# Soluble liver proteome in alcohol-related cirrhosis compared with healthy human liver [1-223 of 446]

RIPA-soluble liver proteins were compared between two groups. One is explants from patients transplanted for decompensated alcohol-related cirrhosis without alcohol-related hepatitis. The other is non-tumour liver from resections for colorectal metastases, used as healthy tissue. Cirrhosis replaces liver architecture with fibrous septa and regenerative nodules.

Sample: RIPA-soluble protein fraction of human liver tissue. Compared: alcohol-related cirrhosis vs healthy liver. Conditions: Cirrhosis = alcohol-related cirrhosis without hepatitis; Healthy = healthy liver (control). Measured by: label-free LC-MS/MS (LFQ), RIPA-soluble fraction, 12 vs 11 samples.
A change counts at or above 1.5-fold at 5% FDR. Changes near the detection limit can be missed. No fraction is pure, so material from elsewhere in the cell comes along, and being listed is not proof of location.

Of 2468 proteins compared, 242 were higher and 204 lower in “Cirrhosis” than in “Healthy”.

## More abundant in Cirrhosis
gene	protein	fold	replicates_agreeing	q
AKR1B10	Aldo-keto reductase family 1 member B10	76-fold	12/12	6e-05
F13A1	Coagulation factor XIII A chain	11-fold	11/12	0.004
FABP4	Fatty acid-binding protein, adipocyte	10-fold	12/12	0.003
TMSB10	Thymosin beta-10	10-fold	12/12	6e-05
LAMB1	Laminin subunit beta-1	10-fold	11/12	0.01
TAGLN	Transgelin	9.5-fold	12/12	0.001
MVP	Major vault protein	9.3-fold	12/12	4e-05
COL4A1	Collagen alpha-1(IV) chain	8.4-fold	11/12	0.001
LAMC1	Laminin subunit gamma-1	8.1-fold	12/12	0.002
HKDC1	Hexokinase HKDC1	7.8-fold	11/12	0.002
MYH10	Myosin-10	7.7-fold	12/12	0.0002
COL4A2	Collagen alpha-2(IV) chain	7.7-fold	12/12	0.003
CBX1	Chromobox protein homolog 1	7.6-fold	9/9	0.02
CSRP2	Cysteine and glycine-rich protein 2	6.9-fold	12/12	0.002
ITGAV	Integrin alpha-V	6.8-fold	12/12	8e-05
DPYSL3	Dihydropyrimidinase-related protein 3	6.8-fold	12/12	0.0006
SUSD2	Sushi domain-containing protein 2	6.4-fold	12/12	0.004
COL12A1	Collagen alpha-1(XII) chain	6.1-fold	11/12	0.01
FTH1	Ferritin heavy chain	5.9-fold	11/11	0.02
ASPN	Asporin	5.8-fold	11/12	0.02
CAPG	Macrophage-capping protein	5.7-fold	12/12	0.002
AGRN	Agrin	5.5-fold	11/12	0.002
HSPB6	Heat shock protein beta-6	5.5-fold	12/12	0.03
NID1	Nidogen-1	5.4-fold	12/12	0.001
CLIC6	Chloride intracellular channel protein 6	5.3-fold	6/6	0.03
SOD3	Extracellular superoxide dismutase [Cu-Zn]	5.3-fold	12/12	0.004
FBN1	Fibrillin-1	5.3-fold	12/12	0.004
VCAN	Versican core protein	5.2-fold	10/11	0.02
COL1A2	Collagen alpha-2(I) chain	5.1-fold	12/12	0.01
EMILIN1	EMILIN-1	5-fold	12/12	0.0005
C7	Complement component C7	4.9-fold	11/12	0.004
MYOF	Myoferlin	4.9-fold	12/12	0.009
TNXB	Tenascin-X	4.9-fold	12/12	0.0006
FLNA	Filamin-A	4.7-fold	12/12	0.0002
COL3A1	Collagen alpha-1(III) chain	4.7-fold	10/12	0.05
KCTD12	BTB/POZ domain-containing protein KCTD12	4.6-fold	12/12	0.001
FBLN1	Fibulin-1	4.6-fold	11/12	0.02
AEBP1	Adipocyte enhancer-binding protein 1	4.5-fold	11/11	0.04
S100A6	Protein S100-A6	4.4-fold	11/12	0.009
CAPN2	Calpain-2 catalytic subunit	4.4-fold	12/12	9e-07
ANXA2/ANXA2P2	Annexin A2	4.3-fold	12/12	5e-05
IFITM1/IFITM2/IFITM3	Interferon-induced transmembrane protein 1	4.3-fold	12/12	0.001
S100A10	Protein S100-A10	4.3-fold	11/12	0.007
KRT19	Keratin, type I cytoskeletal 19	4.2-fold	12/12	0.0002
PECAM1	Platelet endothelial cell adhesion molecule	4.2-fold	12/12	0.0004
TPSB2/TPSAB1	Tryptase beta-2	3.9-fold	10/12	0.04
KRT7	Keratin, type II cytoskeletal 7	3.9-fold	12/12	0.0006
PALLD	Palladin	3.9-fold	11/12	0.01
JCHAIN	Immunoglobulin J chain	3.8-fold	11/12	0.03
COL1A1	Collagen alpha-1(I) chain	3.7-fold	12/12	0.02
LAMA5	Laminin subunit alpha-5	3.7-fold	10/12	0.04
ANXA3	Annexin A3	3.7-fold	10/12	0.04
LGALS4	Galectin-4	3.5-fold	12/12	0.006
CKB	Creatine kinase B-type	3.5-fold	11/12	0.04
NID2	Nidogen-2	3.5-fold	11/12	0.007
PLVAP	Plasmalemma vesicle-associated protein	3.5-fold	10/11	0.01
PRELP	Prolargin	3.5-fold	11/12	0.04
HK1	Hexokinase-1	3.5-fold	12/12	0.0004
MYH11	Myosin-11	3.4-fold	11/12	0.01
HAL	Histidine ammonia-lyase	3.4-fold	11/12	0.0007
MYH9	Myosin-9	3.4-fold	11/12	0.002
ASAH1	Acid ceramidase	3.3-fold	12/12	0.002
DCN	Decorin	3.1-fold	12/12	0.03
NXF1	Nuclear RNA export factor 1	3.1-fold	7/8	0.009
LGALS3	Galectin-3	3.1-fold	12/12	0.0004
HSPG2	Basement membrane-specific heparan sulfate proteoglycan core protein	3.1-fold	12/12	0.0001
C1QC	Complement C1q subcomponent subunit C	3-fold	11/12	0.002
TPM4	Tropomyosin alpha-4 chain	3-fold	12/12	0.001
VIM	Vimentin	3-fold	12/12	0.0008
GGT5	Glutathione hydrolase 5 proenzyme	3-fold	12/12	0.0006
LXN	Latexin	2.9-fold	10/11	0.02
GSTP1	Glutathione S-transferase P	2.9-fold	11/12	0.002
COL6A2	Collagen alpha-2(VI) chain	2.9-fold	10/12	0.04
TPM1	Tropomyosin alpha-1 chain	2.9-fold	12/12	0.002
TGFBI	Transforming growth factor-beta-induced protein ig-h3	2.8-fold	11/12	0.003
TPM2	Tropomyosin beta chain	2.8-fold	12/12	0.003
ANXA4	Annexin A4	2.8-fold	12/12	0.0004
FABP5	Fatty acid-binding protein 5	2.8-fold	11/12	0.02
DES	Desmin	2.8-fold	12/12	0.002
STEAP4	Metalloreductase STEAP4	2.7-fold	12/12	0.001
ENG	Endoglin	2.7-fold	11/12	0.02
TNS1	Tensin-1	2.7-fold	11/12	0.002
LIMS1	LIM and senescent cell antigen-like-containing domain protein 1	2.7-fold	12/12	0.001
LUM	Lumican	2.7-fold	10/12	0.02
SERPINB9	Serpin B9	2.6-fold	12/12	0.002
ILK	Scaffold protein ILK	2.6-fold	10/12	0.005
VCL	Vinculin	2.6-fold	12/12	0.0005
FLNC	Filamin-C	2.6-fold	11/12	0.004
COL6A1	Collagen alpha-1(VI) chain	2.6-fold	10/12	0.04
MYH14	Myosin-14	2.6-fold	11/12	0.01
TMSB4X	Thymosin beta-4	2.5-fold	11/12	0.01
HNRNPUL1	Heterogeneous nuclear ribonucleoprotein U-like protein 1	2.5-fold	11/12	0.002
S100A11	Protein S100-A11	2.5-fold	11/12	0.006
SORBS3	Vinexin	2.5-fold	10/12	0.02
C1QA	Complement C1q subcomponent subunit A	2.5-fold	12/12	0.0009
MYLK	Myosin light chain kinase, smooth muscle	2.5-fold	11/12	0.006
G6PD	Glucose-6-phosphate 1-dehydrogenase	2.5-fold	10/12	0.03
ANXA1	Annexin A1	2.5-fold	11/12	0.008
IQGAP1	Ras GTPase-activating-like protein IQGAP1	2.5-fold	12/12	0.001
PKM	Pyruvate kinase PKM	2.5-fold	12/12	0.002
RRAS	Ras-related protein R-Ras	2.5-fold	12/12	0.006
GLIPR2	Golgi-associated plant pathogenesis-related protein 1	2.4-fold	12/12	0.03
CD59	CD59 glycoprotein	2.4-fold	12/12	0.002
C1QB	Complement C1q subcomponent subunit B	2.4-fold	12/12	0.003
COL18A1	Collagen alpha-1(XVIII) chain	2.4-fold	12/12	0.0001
COL6A3	Collagen alpha-3(VI) chain	2.4-fold	11/12	0.03
ITGA9	Integrin alpha-9	2.4-fold	10/10	0.02
ARHGDIB	Rho GDP-dissociation inhibitor 2	2.4-fold	11/12	0.006

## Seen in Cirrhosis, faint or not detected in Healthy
gene	protein_name	replicates_detected
MZB1	Marginal zone B- and B1-cell-specific protein	10/12
FBLIM1	Filamin-binding LIM protein 1	11/12
SGCD	Delta-sarcoglycan	10/12
PML	Protein PML	10/12
ITGA6	Integrin alpha-6	10/12
YKT6	Synaptobrevin homolog YKT6	10/12

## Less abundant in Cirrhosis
symbol	protein	fold	replicates_agreeing	q
GSTM1	Glutathione S-transferase Mu 1	23-fold	7/7	0.002
CYP1A2	Cytochrome P450 1A2	18-fold	6/7	0.006
ADH4	All-trans-retinol dehydrogenase [NAD(+)] ADH4	8.1-fold	12/12	0.0002
APOA2	Apolipoprotein A-II	7.3-fold	10/10	0.004
GSTM5	Glutathione S-transferase Mu 5	6.6-fold	6/6	0.002
CYP2E1	Cytochrome P450 2E1	6.2-fold	11/12	0.001
SLC2A2	Solute carrier family 2, facilitated glucose transporter member 2	4.9-fold	12/12	0.003
ADH6	Alcohol dehydrogenase 6	4.8-fold	12/12	0.002
ALDH1L1	Cytosolic 10-formyltetrahydrofolate dehydrogenase	4.6-fold	12/12	0.0006
PACSIN3	Protein kinase C and casein kinase substrate in neurons protein 3	4.6-fold	11/11	2e-06
ACACB	Acetyl-CoA carboxylase 2	3.9-fold	10/11	0.02
KLKB1	Plasma kallikrein	3.7-fold	7/7	0.002
CYP3A4	Cytochrome P450 3A4	3.5-fold	10/11	0.04
GSTZ1	Maleylacetoacetate isomerase	3.5-fold	12/12	0.0002
EBP	3-beta-hydroxysteroid-Delta(8),Delta(7)-isomerase	3.4-fold	11/12	0.005
FCGR2B/FCGR2C	Low affinity immunoglobulin gamma Fc region receptor II-b	3.4-fold	11/12	0.0008
AKR1D1	Aldo-keto reductase family 1 member D1	3.4-fold	11/12	0.006
GPD1	Glycerol-3-phosphate dehydrogenase [NAD(+)], cytoplasmic	3.4-fold	12/12	0.0004
DHCR24	Delta(24)-sterol reductase	3.4-fold	11/11	0.001
MMAB	Corrinoid adenosyltransferase MMAB	3.4-fold	8/9	0.003
CES1	Liver carboxylesterase 1	3.3-fold	11/12	0.0008
FMO3	Flavin-containing monooxygenase 3	3.3-fold	12/12	0.02
HPX	Hemopexin	3.3-fold	11/12	0.01
SORD	Sorbitol dehydrogenase	3.2-fold	12/12	0.0004
GLDC	Glycine dehydrogenase (decarboxylating), mitochondrial	3.2-fold	12/12	0.03
DCXR	L-xylulose reductase	3.2-fold	12/12	0.0009
ADH1B	All-trans-retinol dehydrogenase [NAD(+)] ADH1B	3.2-fold	12/12	0.002
BBOX1	Gamma-butyrobetaine dioxygenase	3.2-fold	10/10	0.002
CMBL	Carboxymethylenebutenolidase homolog	3-fold	12/12	0.002
ADH1C	Alcohol dehydrogenase 1C	3-fold	11/12	0.002
ADH1A	Alcohol dehydrogenase 1A	3-fold	11/12	0.003
TKFC	Triokinase/FMN cyclase	3-fold	12/12	0.002
DPP4	Dipeptidyl peptidase 4	2.9-fold	12/12	0.0002
ALAD	Delta-aminolevulinic acid dehydratase	2.9-fold	12/12	4e-05
APOA1	Apolipoprotein A-I	2.9-fold	11/12	0.03
PKLR	Pyruvate kinase PKLR	2.9-fold	12/12	0.0009
SLC25A13	Electrogenic aspartate/glutamate antiporter SLC25A13, mitochondrial	2.8-fold	12/12	0.01
HOGA1	4-hydroxy-2-oxoglutarate aldolase, mitochondrial	2.8-fold	10/12	0.007
BCO2	Carotenoid-cleaving dioxygenase, mitochondrial	2.8-fold	6/7	0.05
KHK	Ketohexokinase	2.7-fold	12/12	0.002
F12	Coagulation factor XII	2.7-fold	10/10	0.009
AOX1	Aldehyde oxidase	2.7-fold	11/12	0.002
DDT/DDTL	D-dopachrome decarboxylase	2.7-fold	11/12	0.007
PHYH	Phytanoyl-CoA dioxygenase, peroxisomal	2.7-fold	12/12	0.0007
GALK1	Galactokinase	2.6-fold	9/12	0.03
ADHFE1	Hydroxyacid-oxoacid transhydrogenase, mitochondrial	2.6-fold	11/11	0.0002
UPB1	Beta-ureidopropionase	2.6-fold	12/12	0.01
ACSL5	Long-chain-fatty-acid--CoA ligase 5	2.6-fold	10/11	0.02
PON3	Serum paraoxonase/lactonase 3	2.5-fold	11/12	0.02
HSD17B6	17-beta-hydroxysteroid dehydrogenase type 6	2.5-fold	10/12	0.05
GSTA2	Glutathione S-transferase A2	2.5-fold	12/12	0.005
FTCD	Formimidoyltransferase-cyclodeaminase	2.5-fold	12/12	0.003
GLUD1	Glutamate dehydrogenase 1, mitochondrial	2.5-fold	12/12	0.0007
GLUD2	Glutamate dehydrogenase 2, mitochondrial	2.5-fold	12/12	0.0007
RDH16	Retinol dehydrogenase 16	2.5-fold	10/11	0.003
AMT	Aminomethyltransferase, mitochondrial	2.4-fold	9/11	0.04
ENO3	Beta-enolase	2.4-fold	12/12	0.001
ALDH2	Aldehyde dehydrogenase, mitochondrial	2.4-fold	11/12	0.001
SULT1A1/SULT1A2	Sulfotransferase 1A1	2.4-fold	11/12	0.006
ITIH1	Inter-alpha-trypsin inhibitor heavy chain H1	2.4-fold	12/12	0.004
TTC36	Tetratricopeptide repeat protein 36	2.4-fold	11/12	0.004
QPRT	Nicotinate-nucleotide pyrophosphorylase [carboxylating]	2.4-fold	12/12	0.0009
PSAT1	Phosphoserine aminotransferase	2.4-fold	11/12	0.01
ITPR2	Inositol 1,4,5-trisphosphate-gated calcium channel ITPR2	2.3-fold	9/11	0.01
LSS	Lanosterol synthase	2.3-fold	12/12	0.004
PPIF	Peptidyl-prolyl cis-trans isomerase F, mitochondrial	2.3-fold	12/12	0.0008
PBLD	Phenazine biosynthesis-like domain-containing protein	2.3-fold	11/12	0.006
ACSM2A	Acyl-coenzyme A synthetase ACSM2A, mitochondrial	2.3-fold	11/12	0.01
ALDH7A1	Alpha-aminoadipic semialdehyde dehydrogenase	2.3-fold	12/12	0.0006
FDPS	Farnesyl pyrophosphate synthase	2.2-fold	11/12	0.01
HMGCS2	Hydroxymethylglutaryl-CoA synthase, mitochondrial	2.2-fold	12/12	0.006
ECHDC2	Enoyl-CoA hydratase domain-containing protein 2, mitochondrial	2.2-fold	12/12	0.0004
DHRS1	Dehydrogenase/reductase SDR family member 1	2.2-fold	11/11	0.01
CYP4F12	Cytochrome P450 4F12	2.2-fold	9/11	0.03
AGXT2	Alanine--glyoxylate aminotransferase 2, mitochondrial	2.2-fold	10/12	0.03
GCKR	Glucokinase regulatory protein	2.2-fold	7/8	0.02
SEC14L2	SEC14-like protein 2	2.2-fold	12/12	0.002
UGT2B7	UDP-glucuronosyltransferase 2B7	2.2-fold	9/11	0.04
TIMM8B	Mitochondrial import inner membrane translocase subunit Tim8 B	2.2-fold	10/10	0.002
GLYATL1	Glycine N-acyltransferase-like protein 1	2.2-fold	12/12	0.002
AGL	Glycogen debranching enzyme	2.2-fold	11/12	0.01
HAAO	3-hydroxyanthranilate 3,4-dioxygenase	2.2-fold	10/12	0.002
GSTA1	Glutathione S-transferase A1	2.2-fold	12/12	0.003
DPYS	Dihydropyrimidinase	2.1-fold	12/12	0.002
TACO1	Translational activator of cytochrome c oxidase 1	2.1-fold	12/12	0.0008
SLC25A12	Electrogenic aspartate/glutamate antiporter SLC25A12, mitochondrial	2.1-fold	12/12	0.001
CFI	Complement factor I	2.1-fold	12/12	0.01
HBA1	Hemoglobin subunit alpha	2.1-fold	11/12	0.04
SHMT1	Serine hydroxymethyltransferase, cytosolic	2.1-fold	12/12	0.01
GLYAT	Glycine N-acyltransferase	2.1-fold	12/12	0.008
ACOT13	Acyl-coenzyme A thioesterase 13	2.1-fold	10/11	0.005
ACSM2B	Acyl-coenzyme A synthetase ACSM2B, mitochondrial	2.1-fold	10/12	0.01
MPC2	Mitochondrial pyruvate carrier 2	2.1-fold	11/11	0.02
PCYT2	Ethanolamine-phosphate cytidylyltransferase	2-fold	11/12	0.003
SELENBP1	Methanethiol oxidase	2-fold	11/12	0.002
GSTT2B/GSTT2	Glutathione S-transferase theta-2B	2-fold	7/7	0.03
SLC25A10	Mitochondrial dicarboxylate carrier	2-fold	10/11	0.03
CA1	Carbonic anhydrase 1	2-fold	12/12	0.03
ACAT1	Acetyl-CoA acetyltransferase, mitochondrial	2-fold	12/12	0.004
UROC1	Urocanate hydratase	2-fold	11/12	0.02
PRXL2A	Peroxiredoxin-like 2A	2-fold	10/10	0.004
GPT2	Alanine aminotransferase 2	2-fold	11/12	0.01
HADH	Hydroxyacyl-coenzyme A dehydrogenase, mitochondrial	2-fold	12/12	0.0005
MTHFD1	C-1-tetrahydrofolate synthase, cytoplasmic	2-fold	12/12	0.007
PRPSAP1	Phosphoribosyl pyrophosphate synthase-associated protein 1	2-fold	12/12	0.002
ECHS1	Enoyl-CoA hydratase, mitochondrial	2-fold	12/12	0.002
PHGDH	D-3-phosphoglycerate dehydrogenase	2-fold	12/12	0.002
SLC25A1	Tricarboxylate transport protein, mitochondrial	2-fold	11/12	0.02

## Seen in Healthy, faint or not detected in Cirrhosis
gene	protein_name	replicates_detected
ALDH1A3	Retinaldehyde dehydrogenase 3	9/11

The increases are dominated by fibrosis-associated proteins: collagens (COL1A2, COL4A1/2, COL12A1), laminins, nidogens, fibrillin-1 and versican, together with the myofibroblast and smooth-muscle proteins TAGLN and HSPB6. The decreases concern hepatocyte drug, alcohol and sterol metabolism, including CYP2E1, CYP3A4 and several alcohol dehydrogenases.